# Proteins in abundant-protein-depleted blood plasma from people with systemic lupus erythematosus in remission (1 to 169 of 507)

Blood plasma was taken from adults with systemic lupus erythematosus whose disease was judged to be in remission on the Easy-BILAG clinical activity index. Before trypsin digestion and label-free data-independent LC-MS/MS, the samples were passed over a column that removes the fourteen most abundant plasma proteins, including albumin, immunoglobulin G, transferrin, fibrinogen and haptoglobin. This exposes less abundant proteins to measurement.

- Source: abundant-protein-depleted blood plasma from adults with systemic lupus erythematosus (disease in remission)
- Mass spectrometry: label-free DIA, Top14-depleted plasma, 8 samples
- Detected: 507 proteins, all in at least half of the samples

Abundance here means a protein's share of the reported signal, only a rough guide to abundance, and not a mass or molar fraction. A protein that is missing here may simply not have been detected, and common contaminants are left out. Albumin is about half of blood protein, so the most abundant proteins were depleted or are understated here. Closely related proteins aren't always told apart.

rank	gene	protein	abundance (%)
1	ALB	Albumin	14
2	HPX	Hemopexin	6.6
3	APOA1	Apolipoprotein A-I	5.6
4	GC	Vitamin D-binding protein	5.5
5	SERPINC1	Antithrombin-III	5.1
6	C3	Complement C3	5
7	SERPINA3	Alpha-1-antichymotrypsin	4.3
8	CP	Ceruloplasmin	2.7
9	A1BG	Alpha-1B-glycoprotein	2.5
10	TTR	Transthyretin	2.5
11	ITIH2	Inter-alpha-trypsin inhibitor heavy chain H2	2
12	GSN	Gelsolin	2
13	APOA4	Apolipoprotein A-IV	1.9
14	VTN	Vitronectin	1.7
15	ITIH4	Inter-alpha-trypsin inhibitor heavy chain H4	1.6
16	CFB	Complement factor B	1.5
17	SERPING1	Plasma protease C1 inhibitor	1.5
18	C4B	Complement C4-B	1.5
19	C4BPA	C4b-binding protein alpha chain	1.3
20	KNG1	Kininogen-1	1.2
21	CLU	Clusterin	1.2
22	APOB	Apolipoprotein B-100	1.1
23	RBP4	Retinol-binding protein 4	1
24	C5	Complement C5	1
25	ITIH1	Inter-alpha-trypsin inhibitor heavy chain H1	1
26	CFH	Complement factor H	1
27	PLG	Plasminogen	1
28	F2	Prothrombin	0.99
29	APOH	Beta-2-glycoprotein 1	0.99
30	SERPIND1	Heparin cofactor 2	0.84
31	IGHG2	Immunoglobulin heavy constant gamma 2	0.78
32	SERPINA1	Alpha-1-antitrypsin	0.74
33	AZGP1	Zinc-alpha-2-glycoprotein	0.7
34	C9	Complement component C9	0.69
35	APOE	Apolipoprotein E	0.68
36	HRG	Histidine-rich glycoprotein	0.65
37	IGHG1	Immunoglobulin heavy constant gamma 1	0.64
38	IGHA1	Immunoglobulin heavy constant alpha 1	0.57
39	AGT	Angiotensinogen	0.57
40	SERPINF2	Alpha-2-antiplasmin	0.56
41	APOD	Apolipoprotein D	0.51
42	C1S	Complement C1s subcomponent	0.49
43	LRG1	Leucine-rich alpha-2-glycoprotein	0.49
44	AFM	Afamin	0.48
45	C4A	Complement C4-A	0.46
46	SERPINA6	Corticosteroid-binding globulin	0.45
47	FN1	Fibronectin	0.42
48	IGHM	Immunoglobulin heavy constant mu	0.41
49	AMBP	Protein AMBP	0.4
50	PGLYRP2	N-acetylmuramoyl-L-alanine amidase	0.4
51	TF	Serotransferrin	0.31
52	HP	Haptoglobin	0.31
53	POTEI	POTE ankyrin domain family member I	0.3
54	C6	Complement component C6	0.29
55	ITIH3	Inter-alpha-trypsin inhibitor heavy chain H3	0.28
56	FGB	Fibrinogen beta chain	0.28
57	SERPINF1	Pigment epithelium-derived factor	0.27
58	IGHV3-15	Immunoglobulin heavy variable 3-15	0.27
59	LUM	Lumican	0.26
60	SERPINA7	Thyroxine-binding globulin	0.25
61	SERPINA4	Kallistatin	0.25
62	A2M	Alpha-2-macroglobulin	0.24
63	APOA2	Apolipoprotein A-II	0.23
64	PON1	Serum paraoxonase/arylesterase 1	0.23
65	FGA	Fibrinogen alpha chain	0.23
66	CPN2	Carboxypeptidase N subunit 2	0.19
67	FGG	Fibrinogen gamma chain	0.19
68	IGKC	Immunoglobulin kappa constant	0.18
69	APOC3	Apolipoprotein C-III	0.18
70	IGLC7	Immunoglobulin lambda constant 7	0.17
71	C7	Complement component C7	0.17
72	B2M	Beta-2-microglobulin	0.17
73	C2	Complement C2	0.16
74	IGLC2/IGLC3	Immunoglobulin lambda constant 2	0.15
75	CRP	C-reactive protein	0.15
76	IGFALS	Insulin-like growth factor-binding protein complex acid labile subunit	0.12
77	APOC1	Apolipoprotein C-I	0.12
78	LYZ	Lysozyme C	0.12
79	CA1	Carbonic anhydrase 1	0.11
80	APOL1	Apolipoprotein L1	0.11
81	PZP	Pregnancy zone protein	0.098
82	HBB	Hemoglobin subunit beta	0.09
83	IGKV2D-26	Immunoglobulin kappa variable 2D-26	0.089
84	VCL	Vinculin	0.086
85	HBA1	Hemoglobin subunit alpha	0.081
86	F13A1	Coagulation factor XIII A chain	0.051
87	SAA1	Serum amyloid A-1 protein	0.044
88	YWHAZ	14-3-3 protein zeta/delta	0.042
89	HBD	Hemoglobin subunit delta	0.038
90	IGKV4-1	Immunoglobulin kappa variable 4-1	0.038
91	CA2	Carbonic anhydrase 2	0.037
92	ORM2	Alpha-1-acid glycoprotein 2	0.033
93	LCP1	Plastin-2	0.031
94	TLN1	Talin-1	0.03
95	GAPDH	Glyceraldehyde-3-phosphate dehydrogenase	0.03
96	IGLL5	Immunoglobulin lambda-like polypeptide 5	0.03
97	GP1BB	Platelet glycoprotein Ib beta chain	0.029
98	CAT	Catalase	0.028
99	IGHV3-30-5	Immunoglobulin heavy variable 3-30-5	0.027
100	PFN1	Profilin-1	0.027
101	THBS4	Thrombospondin-4	0.025
102	PPIA	Peptidyl-prolyl cis-trans isomerase A	0.025
103	CFL1	Cofilin-1	0.024
104	PEBP1	Phosphatidylethanolamine-binding protein 1	0.023
105	ORM1	Alpha-1-acid glycoprotein 1	0.023
106	IGHG4	Immunoglobulin heavy constant gamma 4	0.023
107	TAGLN2	Transgelin-2	0.02
108	IGHG3	Immunoglobulin heavy constant gamma 3	0.019
109	PRDX2	Peroxiredoxin-2	0.019
110	FLNA	Filamin-A	0.018
111	TNXB	Tenascin-X	0.018
112	TPM4	Tropomyosin alpha-4 chain	0.018
113	HSPA5	Endoplasmic reticulum chaperone BiP	0.018
114	ALDOB	Fructose-bisphosphate aldolase B	0.017
115	CTSD	Cathepsin D	0.016
116	THBS1	Thrombospondin-1	0.016
117	PKM	Pyruvate kinase PKM	0.016
118	LDHB	L-lactate dehydrogenase B chain	0.015
119	IGF2	Insulin-like growth factor 2	0.015
120	ENO1	Alpha-enolase	0.015
121	FERMT3	Fermitin family homolog 3	0.015
122	PLEK	Pleckstrin	0.014
123	VCAM1	Vascular cell adhesion protein 1	0.014
124	TUBB1	Tubulin beta-1 chain	0.013
125	IGKV2D-24/IGKV2-24	Probable non-functional immunoglobulin kappa variable 2D-24	0.013
126	CFHR5	Complement factor H-related protein 5	0.013
127	ACTN1	Alpha-actinin-1	0.013
128	COMP	Cartilage oligomeric matrix protein	0.013
129	IGKV2-28/IGKV2D-28	Immunoglobulin kappa variable 2-28	0.012
130	ALDOA	Fructose-bisphosphate aldolase A	0.012
131	SH3BGRL3	SH3 domain-binding glutamic acid-rich-like protein 3	0.012
132	MYH9	Myosin-9	0.011
133	MINPP1	Multiple inositol polyphosphate phosphatase 1	0.011
134	UBB/UBC/RPS27A/…	Polyubiquitin-B	0.011
135	PEPD	Xaa-Pro dipeptidase	0.011
136	MMRN2	Multimerin-2	0.01
137	EFEMP1	EGF-containing fibulin-like extracellular matrix protein 1	0.01
138	LDHA	L-lactate dehydrogenase A chain	0.0093
139	ITGA2B	Integrin alpha-IIb	0.009
140	ARHGDIB	Rho GDP-dissociation inhibitor 2	0.0083
141	IL1RAP	Interleukin-1 receptor accessory protein	0.0083
142	PRDX1	Peroxiredoxin-1	0.0082
143	RAP1B	Ras-related protein Rap-1b	0.0081
144	CLIC1	Chloride intracellular channel protein 1	0.008
145	DSP	Desmoplakin	0.008
146	PNP	Purine nucleoside phosphorylase	0.0079
147	GSTP1	Glutathione S-transferase P	0.0078
148	DBH	Dopamine beta-hydroxylase	0.0077
149	COLEC11	Collectin-11	0.0076
150	MSN	Moesin	0.0076
151	GOT1	Aspartate aminotransferase, cytoplasmic	0.0075
152	IGHV5-10-1	Immunoglobulin heavy variable 5-10-1	0.0075
153	BLVRB	Flavin reductase (NADPH)	0.0075
154	WDR1	WD repeat-containing protein 1	0.0075
155	CTBS	Di-N-acetylchitobiase	0.007
156	TKT	Transketolase	0.0069
157	ANG	Angiogenin	0.0068
158	BIN2	Bridging integrator 2	0.0068
159	TUBA4A	Tubulin alpha-4A chain	0.0067
160	COTL1	Coactosin-like protein	0.0066
161	JUP	Junction plakoglobin	0.0066
162	COLEC10	Collectin-10	0.0066
163	PROCR	Endothelial protein C receptor	0.0065
164	ZYX	Zyxin	0.0064
165	MCAM	Cell surface glycoprotein MUC18	0.0064
166	HPR	Haptoglobin-related protein	0.0063
167	PLA2G7	Platelet-activating factor acetylhydrolase	0.0063
168	HLA-A	HLA class I histocompatibility antigen, A alpha chain	0.0063
169	PGK1	Phosphoglycerate kinase 1	0.0063

Albumin still ranks first because depletion is incomplete, but haptoglobin, fibrinogen and alpha-2-macroglobulin do not appear among the leading rows, and transferrin and alpha-1-antitrypsin sit well below where they would be in whole plasma. The leading rows are liver-made plasma proteins: hemopexin, vitamin D-binding protein, antithrombin, inter-alpha-trypsin inhibitor chains and a broad set of complement components (C3, C4, C5, factor B, factor H, C4b-binding protein). Hemoglobin beta is low, which points to little red-cell lysis.